H16_A1883, Probable extra-cytoplasmic solute receptor, Cupriavidus necator [Q0KAI7]

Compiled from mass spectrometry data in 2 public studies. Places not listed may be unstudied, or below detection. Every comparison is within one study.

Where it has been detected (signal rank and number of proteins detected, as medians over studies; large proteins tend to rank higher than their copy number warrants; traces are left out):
  cultured cells  no. 360 of 4100 (1 study)

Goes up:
  Cupriavidus necator H16 strain 2071 autotrophic cultures; 5% CO2 vs 0.05% CO2: 3-fold (n=3)

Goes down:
  Cupriavidus necator H16 cells from substrate-limited chemostats; dilution rate 0.25 per h vs 0.05 per h, both fructose-limited: 5.7-fold (n=4)